Title: Equus caballus RPL24 (Large ribosomal subunit protein eL24)

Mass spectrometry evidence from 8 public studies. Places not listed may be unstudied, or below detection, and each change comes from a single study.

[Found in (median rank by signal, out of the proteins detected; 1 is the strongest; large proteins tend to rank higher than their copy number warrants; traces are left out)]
articular cartilage — no. 240 of 3000 (1 study)
superficial digital flexor tendon — no. 500 of 4600 (1 study)
dental pulp — no. 230 of 880 (1 study)
common digital extensor tendon — no. 550 of 3800 (1 study)
deep digital flexor tendon — no. 630 of 3900 (1 study)
endometrium — no. 770 of 2000 (1 study)
yolk sac fluid — no. 440 of 660 (1 study)
left ventricle — no. 1400 of 4500 (1 study)
left atrium — no. 1300 of 3500 (2 studies, 960 to 1600)
right atrium — no. 1500 of 4800 (1 study)
myofibroblasts — no. 1400 of 3200 (1 study)
right ventricle — no. 1800 of 4600 (1 study)